Sus scrofa PLEKHA2, Pleckstrin homology domain containing A2 [A0A287BNI0]

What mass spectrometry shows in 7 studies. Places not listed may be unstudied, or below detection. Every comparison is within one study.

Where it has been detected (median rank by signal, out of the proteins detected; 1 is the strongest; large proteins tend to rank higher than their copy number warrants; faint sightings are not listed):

• lung [rank 2500 of 6100 (1 study)]
• caudate nucleus [rank 2400 of 5100 (1 study)]
• cerebral cortex [rank 2400 of 4600 (1 study)]
• heart left ventricle [rank 2200 of 3500 (1 study)]
• peripheral blood mononuclear cells [rank 2000 of 2800 (1 study)]
• lung [rank 3100 of 4600 (1 study)]
• pituitary gland [rank 4500 of 6400 (1 study)]
• pancreatic ductal organoids [rank 5300 of 8300 (1 study)]